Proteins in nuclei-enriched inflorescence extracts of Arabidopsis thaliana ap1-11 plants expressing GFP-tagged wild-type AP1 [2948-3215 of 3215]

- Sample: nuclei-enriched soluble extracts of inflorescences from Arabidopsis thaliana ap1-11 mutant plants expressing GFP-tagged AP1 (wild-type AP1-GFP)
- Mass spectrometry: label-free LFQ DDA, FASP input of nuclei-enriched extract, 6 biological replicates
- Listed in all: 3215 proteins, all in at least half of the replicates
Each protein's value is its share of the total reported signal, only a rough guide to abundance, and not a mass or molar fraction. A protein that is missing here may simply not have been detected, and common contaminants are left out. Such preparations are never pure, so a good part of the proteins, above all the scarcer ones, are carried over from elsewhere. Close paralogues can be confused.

- CYP65 (Peptidyl-prolyl cis-trans isomerase CYP65): 9.1 ppm, seen in 3 of 6, usual location: nucleus
- At4g01700 (At4g01700): 9.1 ppm, seen in 4 of 6
- ZFN1 (Zinc finger CCCH domain-containing protein 33): 9.1 ppm, seen in 4 of 6, usual location: nucleus
- At2g15270 (Expressed protein): 9.1 ppm, seen in 3 of 6
- P4H5 (Prolyl 4-hydroxylase 5): 9 ppm, seen in 4 of 6, usual location: endoplasmic reticulum and Golgi
- LUG (Transcriptional corepressor LEUNIG): 9 ppm, seen in 4 of 6, usual location: nucleus
- RABA2D (Ras-related protein RABA2d): 9 ppm, seen in 5 of 6, usual location: endosome membrane and Golgi
- TRM4E (NOL1/NOP2/sun family protein / antitermination NusB domain-containing protein): 9 ppm, seen in 3 of 6
- EOL1 (Protein ENHANCER OF LHP1 1): 9 ppm, seen in 3 of 6, usual location: nucleus
- LCB2a (Long chain base biosynthesis protein 2a): 9 ppm, seen in 3 of 6, usual location: endoplasmic reticulum
- TOP1A (DNA topoisomerase 1 alpha): 9 ppm, seen in 3 of 6, usual location: nucleus
- CYCH1-1 (Cyclin-H1-1): 9 ppm, seen in 4 of 6, usual location: cytoplasm and nucleus
- FTSZ2-1/FTSZ2-2 (Cell division protein FtsZ homolog 2-1, chloroplastic): 9 ppm, seen in 5 of 6, usual location: plastid and chloroplast
- At2g46630 (Putative extensin): 8.9 ppm, seen in 3 of 6
- VPS41 (Vacuolar protein sorting-associated protein 41 homolog): 8.9 ppm, seen in 3 of 6
- At2g15240 (At2g15240/F15A23.2): 8.9 ppm, seen in 3 of 6
- RBCS-1B (Ribulose bisphosphate carboxylase small subunit 1B, chloroplastic): 8.9 ppm, seen in 3 of 6, usual location: plastid and chloroplast
- At2g01600 (Putative clathrin assembly protein At2g01600): 8.8 ppm, seen in 5 of 6, usual location: membrane and clathrin-coated pit
- At5g58090 (Glucan endo-1,3-beta-glucosidase 6): 8.8 ppm, seen in 4 of 6, usual location: cell membrane
- T1G12.1 (At3g49310): 8.8 ppm, seen in 3 of 6
- APT1 (Adenine phosphoribosyltransferase 1, chloroplastic): 8.8 ppm, usual location: plastid and chloroplast
- MEE21 (PIN domain-like family protein): 8.8 ppm
- At5g25590 (DNA ligase (DUF630 and DUF632)): 8.8 ppm, seen in 3 of 6
- LPR2 (Multicopper oxidase LPR2): 8.8 ppm, seen in 5 of 6, usual location: endoplasmic reticulum
- FFC (Signal recognition particle subunit SRP54, chloroplastic): 8.7 ppm, usual location: plastid and chloroplast
- CIP111 (Calmodulin-interacting protein 111): 8.7 ppm, seen in 4 of 6
- F3H (Naringenin,2-oxoglutarate 3-dioxygenase): 8.7 ppm, seen in 4 of 6
- AAE3 (Oxalate--CoA ligase): 8.7 ppm, usual location: cytoplasm
- KCS2 (3-ketoacyl-CoA synthase 2): 8.7 ppm, seen in 4 of 6, usual location: membrane
- At4g09580 (Uncharacterized membrane protein At4g09580): 8.6 ppm, seen in 4 of 6, usual location: membrane
- ABCG3 (ABC transporter G family member 3): 8.6 ppm, seen in 3 of 6, usual location: membrane
- SDC (Serine decarboxylase): 8.6 ppm, seen in 4 of 6, usual location: cytoplasm and cytosol
- PRA1A2 (PRA1 family protein A2): 8.6 ppm, usual location: endosome membrane
- AHL7 (AT-hook motif nuclear-localized protein 7): 8.5 ppm, seen in 3 of 6, usual location: nucleus
- KU80 (ATP-dependent DNA helicase 2 subunit KU80): 8.5 ppm, seen in 3 of 6, usual location: nucleus and cytoplasm
- At1g13730 (At1g13730): 8.5 ppm, seen in 4 of 6
- CYP705A19 (AT3g20100/MAL21_14): 8.5 ppm, seen in 4 of 6
- RH22 (DEAD-box ATP-dependent RNA helicase 22): 8.4 ppm
- SPL8 (Squamosa promoter-binding-like protein 8): 8.4 ppm, seen in 3 of 6, usual location: nucleus and cytoplasm
- PTC52 (Protochlorophyllide-dependent translocon component 52, chloroplastic): 8.4 ppm, seen in 3 of 6, usual location: plastid and chloroplast
- EDD1 (Glycine--tRNA ligase, chloroplastic/mitochondrial 2): 8.4 ppm, usual location: plastid and chloroplast
- GPAT9 (Glycerol-3-phosphate acyltransferase 9): 8.4 ppm, usual location: endoplasmic reticulum
- RPS26B (Small ribosomal subunit protein eS26z): 8.4 ppm, seen in 3 of 6
- At3g12390 (Nascent polypeptide-associated complex subunit alpha-like protein 1): 8.4 ppm, seen in 3 of 6
- BSK3 (Serine/threonine-protein kinase BSK3): 8.2 ppm, usual location: cell membrane
- EHD1 (EH domain-containing protein 1): 8.2 ppm, seen in 3 of 6, usual location: endosome membrane and cell membrane
- ABCG13 (ABC transporter G family member 13): 8.1 ppm, seen in 4 of 6, usual location: membrane
- PCMP-H66 (Pentatricopeptide repeat-containing protein At2g15690, mitochondrial): 8.1 ppm, seen in 5 of 6, usual location: mitochondrion
- At3g24040 (Core-2/I-branching beta-1,6-N-acetylglucosaminyltransferase family protein): 8.1 ppm, seen in 3 of 6
- At3g13150 (Pentatricopeptide repeat-containing protein At3g13150): 8.1 ppm, seen in 4 of 6
- UGE1 (Bifunctional UDP-glucose 4-epimerase and UDP-xylose 4-epimerase 1): 8.1 ppm, seen in 4 of 6, usual location: cytoplasm
- CXE18 (Probable carboxylesterase 18): 8.1 ppm, seen in 3 of 6
- AP17 (AP-2 complex subunit sigma): 8.1 ppm, seen in 3 of 6, usual location: cell membrane and membrane
- RABA1A (Ras-related protein RABA1a): 8.1 ppm, seen in 3 of 6, usual location: cell membrane
- GCS1 (Mannosyl-oligosaccharide glucosidase GCS1): 8 ppm, seen in 3 of 6, usual location: endoplasmic reticulum
- ROPGAP6 (Rho GTPase-activating protein 6): 8 ppm, seen in 4 of 6
- At1g68650 (GDT1-like protein 5): 8 ppm, seen in 4 of 6, usual location: membrane
- DTX19/DTX18 (Protein DETOXIFICATION 19): 8 ppm, seen in 3 of 6, usual location: membrane
- CYP708A3 (At1g78490): 7.9 ppm, seen in 3 of 6
- HSP70-4 (Heat shock 70 kDa protein 4): 7.9 ppm, seen in 4 of 6, usual location: cytoplasm and cytosol
- MDAR5 (Monodehydroascorbate reductase, chloroplastic/mitochondrial): 7.9 ppm, usual location: plastid and chloroplast
- At1g11770 (Berberine bridge enzyme-like 2): 7.9 ppm, seen in 5 of 6, usual location: secreted and cell wall
- PUB43 (U-box domain-containing protein 43): 7.8 ppm
- PHIP1 (Phragmoplastin interacting protein 1): 7.8 ppm, seen in 3 of 6, usual location: nucleus and cell membrane
- MBD1 (Methyl-CpG-binding domain-containing protein 1): 7.7 ppm, seen in 4 of 6, usual location: nucleus
- UMK3 (UMP-CMP kinase 3): 7.7 ppm, seen in 4 of 6, usual location: cytoplasm and nucleus
- KCS5 (3-ketoacyl-CoA synthase 5): 7.6 ppm, usual location: membrane
- CDC48C (Cell division control protein 48 homolog C): 7.6 ppm, seen in 5 of 6, usual location: nucleus and cytoplasm
- CLPR3 (ATP-dependent Clp protease proteolytic subunit-related protein 3, chloroplastic): 7.6 ppm, seen in 3 of 6, usual location: plastid and chloroplast
- MVP7.5 (Transducin/WD40 repeat-like superfamily protein): 7.5 ppm, seen in 3 of 6
- HAG3 (Elongator complex protein 3): 7.5 ppm, seen in 4 of 6, usual location: nucleus and cytoplasm
- HSBP (Heat shock factor-binding protein): 7.5 ppm, seen in 3 of 6, usual location: nucleus and cytoplasm
- At5g14590 (Isocitrate dehydrogenase [NADP], chloroplastic/mitochondrial): 7.5 ppm, usual location: plastid and chloroplast
- At1g50620 (RING/FYVE/PHD zinc finger superfamily protein): 7.4 ppm, seen in 5 of 6
- DIM1A (Ribosomal RNA small subunit methyltransferase): 7.4 ppm, seen in 4 of 6, usual location: nucleus and nucleolus
- MAIL3 (Serine/threonine-protein phosphatase 7 long form homolog): 7.4 ppm, seen in 3 of 6, usual location: nucleus
- LRX7 (Leucine-rich repeat extensin-like protein 7): 7.4 ppm, seen in 5 of 6, usual location: secreted and cell wall
- SEP1 (Developmental protein SEPALLATA 1): 7.3 ppm, seen in 3 of 6, usual location: nucleus
- At3g08020 (PHD finger family protein): 7.3 ppm, seen in 3 of 6
- BUP (AT5g04480/T32M21_80): 7.3 ppm, seen in 5 of 6
- CP29A (29 kDa ribonucleoprotein, chloroplastic): 7.3 ppm, seen in 3 of 6, usual location: plastid and chloroplast
- HLP1 (RNA-binding (RRM/RBD/RNP motifs) family protein): 7.3 ppm, seen in 4 of 6
- RABB1C (Ras-related protein RABB1c): 7.3 ppm, seen in 4 of 6, usual location: cell membrane
- PTEN2A (Phosphatidylinositol 3,4,5-trisphosphate 3-phosphatase and protein-tyrosine-phosphatase PTEN2A): 7.2 ppm, seen in 5 of 6
- SBT2.5/SBT2.6 (Subtilisin-like protease SBT2.5): 7.2 ppm
- VPS35C (Vacuolar protein sorting-associated protein 35C): 7.2 ppm, seen in 5 of 6, usual location: cytoplasm and endosome membrane
- At5g10020 (Probable inactive receptor kinase At5g10020): 7.2 ppm, seen in 3 of 6, usual location: membrane
- CCOAOMT1 (Caffeoyl-CoA O-methyltransferase 1): 7.2 ppm, seen in 4 of 6
- At1g09310 (T31J12.3 protein): 7.1 ppm, seen in 3 of 6
- CTEXP (Kinase family with ARM repeat domain-containing protein): 7.1 ppm, seen in 4 of 6
- SWC4 (SWR1-complex protein 4): 7.1 ppm, seen in 3 of 6, usual location: nucleus
- DTX29 (Protein DETOXIFICATION 29): 7 ppm, usual location: vacuole
- HPR2 (Glyoxylate/hydroxypyruvate reductase A HPR2): 7 ppm, seen in 4 of 6, usual location: cytoplasm
- TIC (Protein TIME FOR COFFEE): 6.9 ppm, seen in 3 of 6, usual location: nucleus
- At3g59040 (Pentatricopeptide repeat-containing protein At3g59040): 6.9 ppm, seen in 4 of 6
- SEC5B (Exocyst complex component SEC5B): 6.9 ppm, seen in 3 of 6
- DEGP2 (Protease Do-like 2, chloroplastic): 6.8 ppm, seen in 5 of 6, usual location: plastid and chloroplast
- YY1 (Zinc finger transcription factor YY1): 6.8 ppm, seen in 3 of 6, usual location: nucleus
- RER1A (Protein RER1A): 6.8 ppm, seen in 3 of 6, usual location: membrane
- MXH1.10 (EXS (ERD1/XPR1/SYG1) family protein): 6.8 ppm, seen in 4 of 6
- VLN4 (Villin-4): 6.7 ppm, seen in 3 of 6, usual location: cytoplasm and cytoskeleton
- IDH1 (Isocitrate dehydrogenase [NAD] regulatory subunit 1, mitochondrial): 6.7 ppm, seen in 3 of 6, usual location: mitochondrion
- ETL1 (Protein CHROMATIN REMODELING 19): 6.7 ppm, seen in 3 of 6, usual location: nucleus
- F15E12.10 (Eukaryotic translation initiation factor 3 subunit J): 6.7 ppm, seen in 5 of 6
- RABA2B (Ras-related protein RABA2b): 6.7 ppm, seen in 3 of 6, usual location: endosome membrane and Golgi
- NAT5 (Nucleobase-ascorbate transporter 5): 6.7 ppm, seen in 4 of 6, usual location: membrane
- RPE (Ribulose-5-phosphate-3-epimerase, chloroplastic): 6.7 ppm, seen in 4 of 6, usual location: plastid and chloroplast
- ACH2 (Acyl-CoA hydrolase 2): 6.6 ppm, usual location: peroxisome
- PI (Floral homeotic protein PISTILLATA): 6.6 ppm, usual location: nucleus
- BLP3 (AT3g56130/F18O21_90): 6.6 ppm, seen in 3 of 6
- CYP20-3 (Peptidyl-prolyl cis-trans isomerase CYP20-3, chloroplastic): 6.6 ppm, seen in 4 of 6, usual location: plastid and chloroplast
- At4g14600/At1g29060 (Bet1-like protein At4g14600): 6.5 ppm, usual location: Golgi and endoplasmic reticulum
- CHI3 (Probable chalcone--flavanone isomerase 3): 6.5 ppm
- ATRX (Protein CHROMATIN REMODELING 20): 6.4 ppm, usual location: nucleus and chromosome
- At1g62870 (F16P17.2 protein): 6.4 ppm, seen in 3 of 6
- AMT1-1 (Ammonium transporter 1 member 1): 6.4 ppm, seen in 3 of 6, usual location: cell membrane
- At2g01070 (Lung seven transmembrane receptor family protein): 6.4 ppm, seen in 3 of 6
- CYP83B1 (Cytochrome P450 83B1): 6.4 ppm, seen in 3 of 6, usual location: membrane
- At5g48480 (Uncharacterized protein At5g48480): 6.3 ppm, seen in 3 of 6
- ACLA-3 (ATP-citrate synthase alpha chain protein 3): 6.3 ppm, seen in 4 of 6, usual location: cytoplasm and cytosol
- PKP3 (Plastidial pyruvate kinase 3, chloroplastic): 6.2 ppm, usual location: plastid and chloroplast
- MSL6 (Mechanosensitive ion channel protein 6): 6.2 ppm, seen in 3 of 6, usual location: membrane
- ACS (Acetyl-coenzyme A synthetase, chloroplastic/glyoxysomal): 6.2 ppm, seen in 3 of 6, usual location: plastid and chloroplast
- PME44/PME32 (Probable pectinesterase/pectinesterase inhibitor 44): 6.2 ppm, seen in 3 of 6, usual location: secreted and cell wall
- At3g33530 (Transducin family protein / WD-40 repeat family protein): 6.1 ppm, seen in 4 of 6
- MXC9.18 (Las1-like family protein): 6 ppm, seen in 4 of 6
- ELT5 (Esterase/lipase/thioesterase family protein): 6 ppm, seen in 5 of 6
- At4g09670 (Uncharacterized oxidoreductase At4g09670): 5.9 ppm, seen in 3 of 6
- MHF15.13 (ARM repeat superfamily protein): 5.9 ppm, seen in 3 of 6
- PRS1 (Ribose-phosphate pyrophosphokinase 1, chloroplastic): 5.9 ppm, seen in 3 of 6, usual location: plastid and chloroplast
- ADT2 (Arogenate dehydratase/prephenate dehydratase 2, chloroplastic): 5.8 ppm, seen in 3 of 6, usual location: plastid and chloroplast
- At3g05190 (Branched-chain-amino-acid aminotransferase-like protein 1): 5.8 ppm, seen in 4 of 6
- At3g13230 (At3g13230): 5.8 ppm, seen in 3 of 6
- UBP24 (Ubiquitin carboxyl-terminal hydrolase 24): 5.8 ppm, seen in 3 of 6
- AKHSDH2 (Bifunctional aspartokinase/homoserine dehydrogenase 2, chloroplastic): 5.8 ppm, seen in 4 of 6, usual location: plastid and chloroplast
- SSL8 (Protein STRICTOSIDINE SYNTHASE-LIKE 8): 5.8 ppm, seen in 4 of 6, usual location: vacuole
- At1g06550 (3-hydroxyisobutyryl-CoA hydrolase-like protein 5): 5.8 ppm, seen in 3 of 6
- PMP22 (Peroxisomal membrane protein PMP22): 5.7 ppm, seen in 3 of 6, usual location: peroxisome
- KMS1 (Vacuole membrane protein KMS1): 5.7 ppm, seen in 3 of 6, usual location: endoplasmic reticulum
- XRN3 (5'-3' exoribonuclease 3): 5.7 ppm, seen in 3 of 6, usual location: nucleus
- Y3IP1 (Ycf3-interacting protein 1, chloroplastic): 5.7 ppm, seen in 3 of 6, usual location: plastid and chloroplast
- TPS5 (Alpha,alpha-trehalose-phosphate synthase [UDP-forming] 5): 5.7 ppm, seen in 3 of 6
- TMK1 (Receptor protein kinase TMK1): 5.6 ppm, seen in 3 of 6, usual location: cell membrane
- GOS12 (Golgi SNAP receptor complex member 1-2): 5.6 ppm, seen in 3 of 6, usual location: Golgi and endoplasmic reticulum
- At3g27325 (GPI inositol-deacylase): 5.6 ppm, seen in 3 of 6
- At1g13160 (Protein SDA1): 5.6 ppm, seen in 3 of 6
- ARF6 (Auxin response factor 6): 5.6 ppm, seen in 3 of 6, usual location: nucleus
- ADK2 (Adenosine kinase 2): 5.5 ppm, seen in 3 of 6, usual location: cytoplasm
- TRAPPC8 (Tetratricopeptide repeat (TPR)-like superfamily protein): 5.5 ppm, seen in 4 of 6
- ROH1A (Protein ROH1A): 5.5 ppm, seen in 3 of 6, usual location: membrane and cytoplasm
- At2g43610 (Endochitinase At2g43610): 5.5 ppm, seen in 3 of 6
- At2g35920 (DExH-box ATP-dependent RNA helicase DExH1): 5.4 ppm
- PIP2-2 (Aquaporin PIP2-2): 5.4 ppm, seen in 3 of 6, usual location: cell membrane
- WIN2 (Probable protein phosphatase 2C 59): 5.4 ppm, seen in 4 of 6
- ACER (Alkaline ceramidase): 5.4 ppm, seen in 3 of 6, usual location: endoplasmic reticulum and Golgi
- PHOT2 (Phototropin-2): 5.4 ppm, seen in 5 of 6, usual location: cell membrane
- At5g49400 (At5g49400): 5.4 ppm, seen in 3 of 6
- At1g72960 (Protein ROOT HAIR DEFECTIVE 3 homolog 1): 5.4 ppm, seen in 3 of 6, usual location: endoplasmic reticulum
- RABD1 (Ras-related protein RABD1): 5.4 ppm, usual location: Golgi
- At5g59500 (Protein C-terminal S-isoprenylcysteine carboxyl O-methyltransferase): 5.3 ppm, seen in 3 of 6
- At3g17770 (At3g17770): 5.3 ppm, seen in 4 of 6
- MNS3 (Mannosyl-oligosaccharide 1,2-alpha-mannosidase MNS3): 5.3 ppm, seen in 4 of 6, usual location: Golgi
- At1g58025 (DNA-binding bromodomain-containing protein): 5.2 ppm, seen in 3 of 6
- HMA1 (Probable cadmium/zinc-transporting ATPase HMA1, chloroplastic): 5.1 ppm, seen in 3 of 6, usual location: plastid and chloroplast
- At5g08650 (Translation factor GUF1 homolog, chloroplastic): 5.1 ppm, seen in 4 of 6, usual location: plastid and chloroplast
- At5g26760 (Putative RNA polymerase II subunit B1 CTD phosphatase RPAP2 homolog): 5.1 ppm, seen in 5 of 6, usual location: nucleus
- T2E22.27 (Polynucleotidyl transferase, ribonuclease H-like superfamily protein): 5 ppm, seen in 3 of 6
- OSCA1.8 (Hyperosmolality-gated Ca2+ permeable channel 1.8): 5 ppm, seen in 3 of 6, usual location: Golgi and cell membrane
- MSSP2 (Monosaccharide-sensing protein 2): 4.9 ppm, seen in 3 of 6, usual location: vacuole
- At2g31710 (Vacuolar ATPase assembly integral membrane protein VMA21 homolog): 4.9 ppm, seen in 3 of 6
- LPPG (Lipid phosphate phosphatase gamma): 4.9 ppm, seen in 3 of 6, usual location: plastid and chloroplast
- MOC1 (Holliday junction resolvase MOC1, chloroplastic): 4.9 ppm, seen in 5 of 6, usual location: plastid and chloroplast
- At1g25520 (GDT1-like protein 4): 4.8 ppm, seen in 5 of 6, usual location: membrane
- PAS1 (Peptidyl-prolyl cis-trans isomerase PASTICCINO1): 4.8 ppm, seen in 3 of 6, usual location: endoplasmic reticulum and cytoplasm
- RAF1.1 (Rubisco accumulation factor 1.1, chloroplastic): 4.8 ppm, seen in 5 of 6, usual location: plastid and chloroplast
- EMB2656 (ARM repeat superfamily protein): 4.7 ppm, seen in 4 of 6
- MRF1 (MA3 DOMAIN-CONTAINING TRANSLATION REGULATORY FACTOR 1): 4.7 ppm, seen in 5 of 6, usual location: nucleus and cytoplasm
- G6PD5 (Glucose-6-phosphate 1-dehydrogenase 5, cytoplasmic): 4.7 ppm, seen in 4 of 6, usual location: cytoplasm and cytosol
- CBP60C (Calmodulin-binding protein 60 C): 4.7 ppm, usual location: nucleus
- BEL1 (Homeobox protein BEL1 homolog): 4.7 ppm, seen in 3 of 6, usual location: nucleus
- NCBP (Eukaryotic translation initiation factor NCBP): 4.7 ppm, seen in 4 of 6
- At1g33811 (GDSL esterase/lipase At1g33811): 4.6 ppm, seen in 4 of 6, usual location: secreted
- AVT6E (Amino acid transporter AVT6E): 4.6 ppm, seen in 4 of 6, usual location: endoplasmic reticulum and vacuole
- At5g17760 (AAA-ATPase At5g17760): 4.5 ppm, seen in 5 of 6, usual location: membrane
- CSI3 (Protein CELLULOSE SYNTHASE INTERACTIVE 3): 4.5 ppm, seen in 4 of 6, usual location: cell membrane and cytoplasm
- SAR1A (Small COPII coat GTPase SAR1A): 4.5 ppm, usual location: endoplasmic reticulum and Golgi
- At1g61670 (Lung seven transmembrane receptor family protein): 4.5 ppm, seen in 3 of 6
- VTI12 (Vesicle transport v-SNARE 12): 4.5 ppm, seen in 3 of 6, usual location: Golgi and prevacuolar compartment membrane
- SEC1A (Protein transport Sec1a): 4.5 ppm
- At1g64330 (At1g64330): 4.4 ppm
- At4g04320 (Malonyl-CoA decarboxylase family protein): 4.4 ppm, seen in 4 of 6
- ELF3 (Protein EARLY FLOWERING 3): 4.3 ppm, seen in 4 of 6, usual location: nucleus
- RABE1A (Ras-related protein RABE1a): 4.3 ppm, seen in 3 of 6, usual location: Golgi and cell membrane
- VPS29 (Vacuolar protein sorting-associated protein 29): 4.3 ppm, seen in 3 of 6, usual location: cytoplasm and endosome membrane
- EPCR1 (Enhancer of polycomb-like protein): 4.3 ppm, seen in 4 of 6
- DGS1 (Protein DGS1, mitochondrial): 4.3 ppm, seen in 3 of 6, usual location: mitochondrion
- MPC4 (Mitochondrial pyruvate carrier 4): 4.2 ppm, seen in 3 of 6, usual location: mitochondrion
- RPS16A (Small ribosomal subunit protein uS9z): 4.2 ppm, seen in 3 of 6
- PHR1 (Deoxyribodipyrimidine photo-lyase): 4.2 ppm, seen in 4 of 6, usual location: nucleus
- TRS130 (Trafficking protein particle complex II-specific subunit 130 homolog): 4.2 ppm, seen in 3 of 6, usual location: Golgi and early endosome
- At5g53850 (Probable bifunctional methylthioribulose-1-phosphate dehydratase/enolase-phosphatase E1): 4.1 ppm, seen in 5 of 6
- CAP-D3 (Condensin-2 complex subunit CAP-D3): 4.1 ppm, seen in 4 of 6, usual location: nucleus and chromosome
- BRR2C (DExH-box ATP-dependent RNA helicase DExH14): 4.1 ppm, seen in 3 of 6, usual location: nucleus
- U2AF65B (Splicing factor U2af large subunit B): 4 ppm, seen in 4 of 6, usual location: nucleus
- SPS1 (Sucrose-phosphate synthase 1): 4 ppm, seen in 3 of 6
- PLDBETA1 (Phospholipase D beta 1): 4 ppm, seen in 4 of 6, usual location: cytoplasm and membrane
- MED33B (Mediator of RNA polymerase II transcription subunit 33B): 3.9 ppm, seen in 3 of 6, usual location: nucleus
- MRS2-2/MRS2-8/MRS2-7 (Magnesium transporter MRS2-2): 3.9 ppm, seen in 4 of 6, usual location: membrane
- SUR1 (S-alkyl-thiohydroximate lyase SUR1): 3.9 ppm, seen in 5 of 6
- LACS7 (Long chain acyl-CoA synthetase 7, peroxisomal): 3.8 ppm, seen in 3 of 6, usual location: peroxisome
- CSLC6 (Probable xyloglucan glycosyltransferase 6): 3.8 ppm, seen in 4 of 6, usual location: Golgi
- MIS12 (Protein MIS12 homolog): 3.7 ppm, seen in 4 of 6, usual location: chromosome and centromere
- RAP (RAP domain-containing protein, chloroplastic): 3.7 ppm, seen in 4 of 6, usual location: plastid and chloroplast
- CPSF100 (Cleavage and polyadenylation specificity factor subunit 2): 3.6 ppm, seen in 3 of 6, usual location: nucleus and cytoplasm
- At3g26720 (Alpha-mannosidase At3g26720): 3.6 ppm, seen in 3 of 6
- STL1 (Probable glycosyltransferase STELLO1): 3.6 ppm, seen in 3 of 6, usual location: Golgi
- CRYD (Cryptochrome DASH, chloroplastic/mitochondrial): 3.5 ppm, seen in 3 of 6, usual location: plastid and chloroplast
- PP2AB1 (Serine/threonine protein phosphatase 2A 55 kDa regulatory subunit B alpha isoform): 3.5 ppm, seen in 5 of 6
- BON2 (Protein BONZAI 2): 3.5 ppm, seen in 5 of 6, usual location: cell membrane
- At2g37690 (phosphoribosylaminoimidazole carboxylase): 3.5 ppm, seen in 3 of 6
- At3g13410 (2-C-methyl-D-erythritol 4-phosphate cytidylyltransferase): 3.4 ppm, seen in 4 of 6
- At2g27890 (At2g27890): 3.4 ppm, seen in 4 of 6
- PHYC (Phytochrome C): 3.4 ppm, seen in 3 of 6
- MFB13.10 (rRNA processing protein-like protein): 3.4 ppm, seen in 4 of 6
- At1g27900 (Probable pre-mRNA-splicing factor ATP-dependent RNA helicase DEAH4): 3.4 ppm, seen in 3 of 6
- RPT4B (26S proteasome regulatory subunit S10B homolog B): 3.3 ppm, seen in 5 of 6, usual location: cytoplasm and nucleus
- DTX21 (Protein DETOXIFICATION 21): 3.3 ppm, seen in 3 of 6, usual location: membrane
- At4g01990 (Pentatricopeptide repeat-containing protein At4g01990, mitochondrial): 3.3 ppm, seen in 3 of 6, usual location: mitochondrion
- T21B14.22 (Calcium load-activated calcium channel): 3.1 ppm, seen in 3 of 6
- AT5G42660.1 (AT5g42660/MJB21_3): 3.1 ppm, seen in 3 of 6
- ACLA-2 (ATP-citrate synthase alpha chain protein 2): 3.1 ppm, seen in 3 of 6, usual location: cytoplasm and cytosol
- TRB1 (Telomere repeat-binding factor 1): 3 ppm, seen in 3 of 6, usual location: nucleus and nucleolus
- PGDH2 (D-3-phosphoglycerate dehydrogenase 2, chloroplastic): 3 ppm, usual location: plastid and chloroplast
- PDC2 (Pyruvate decarboxylase 2): 3 ppm, seen in 4 of 6
- BAM2 (Leucine-rich repeat receptor-like serine/threonine-protein kinase BAM2): 2.9 ppm, seen in 3 of 6, usual location: cell membrane
- At4g01130 (GDSL esterase/lipase At4g01130): 2.8 ppm, seen in 3 of 6, usual location: secreted
- At3g18800 (At3g18800): 2.8 ppm, seen in 3 of 6
- CID4 (Polyadenylate-binding protein-interacting protein 4): 2.8 ppm, seen in 4 of 6
- CBL2/CBL6/CBL3 (Calcineurin B-like protein 2): 2.6 ppm, seen in 3 of 6, usual location: vacuole
- At1g12775/At1g12300 (Pentatricopeptide repeat-containing protein At1g12775, mitochondrial): 2.5 ppm, seen in 3 of 6, usual location: mitochondrion
- T31B5_170 (Auxin-responsive GH3 family protein): 2.5 ppm, seen in 5 of 6
- APY1 (Apyrase 1): 2.4 ppm, seen in 3 of 6, usual location: Golgi and membrane
- MED26C (Probable mediator of RNA polymerase II transcription subunit 26c): 2.4 ppm, seen in 3 of 6, usual location: nucleus
- AGL8 (Agamous-like MADS-box protein AGL8): 2.4 ppm, seen in 3 of 6, usual location: nucleus
- MAG2 (RINT1-like protein MAG2): 2.3 ppm, usual location: endoplasmic reticulum
- At2g03140 (Alpha/beta-Hydrolases superfamily protein): 2.2 ppm, seen in 3 of 6
- TFIIS (Transcription elongation factor TFIIS): 2.1 ppm, seen in 3 of 6, usual location: nucleus
- CID3 (Polyadenylate-binding protein-interacting protein 3): 2.1 ppm, seen in 3 of 6
- EGY1 (Probable zinc metalloprotease EGY1, chloroplastic): 2.1 ppm, seen in 4 of 6, usual location: plastid and chloroplast
- NOV (Protein NO VEIN): 2 ppm, seen in 4 of 6, usual location: nucleus
- At3g56820 (AT3g56820/T8M16_150): 1.9 ppm, seen in 3 of 6
- At1g71850 (F14O23.23 protein): 1.9 ppm, seen in 3 of 6
- At4g29700 (Alkaline-phosphatase-like family protein): 1.8 ppm, seen in 3 of 6
- PDV2 (Plastid division protein PDV2): 1.8 ppm, seen in 4 of 6, usual location: plastid and chloroplast
- At4g33760 (Aspartate--tRNA ligase, chloroplastic/mitochondrial): 1.8 ppm, seen in 3 of 6, usual location: plastid and chloroplast
- PAT1H1 (Protein PAT1 homolog 1): 1.8 ppm, seen in 4 of 6
- PUB4 (U-box domain-containing protein 4): 1.8 ppm, seen in 4 of 6
- MYJ24.15 (Zinc finger, C3HC4 type (RING finger) family protein): 1.6 ppm, seen in 3 of 6
- MAP70.1/MAP70.2 (Microtubule-associated protein 70-1): 1.6 ppm, seen in 3 of 6, usual location: cytoplasm and cytoskeleton
- S-ACP-DES5 (Stearoyl-[acyl-carrier-protein] 9-desaturase 5, chloroplastic): 1.6 ppm, seen in 3 of 6, usual location: plastid and chloroplast
- CBSDUFCH1/CBSDUFCH2 (Putative DUF21 domain-containing protein At3g13070, chloroplastic): 1.5 ppm, seen in 3 of 6, usual location: plastid and chloroplast
- GGH2 (Gamma-glutamyl hydrolase 2): 1.4 ppm, seen in 3 of 6, usual location: vacuole and secreted
- At1g06900 (Nardilysin-like): 1.3 ppm, seen in 3 of 6
- VIP5 (Protein RTF1 homolog): 1.3 ppm, seen in 3 of 6, usual location: nucleus
- SGR6 (Protein SHOOT GRAVITROPISM 6): 1.2 ppm, seen in 3 of 6, usual location: vacuole
- At4g22960 (FAM63A-like protein (DUF544)): 1.1 ppm, seen in 3 of 6
- ACP1 (Acyl carrier protein 1, chloroplastic): 0.83 ppm, seen in 3 of 6, usual location: plastid and chloroplast
- At3g17740 (At3g17740): 0.35 ppm, seen in 3 of 6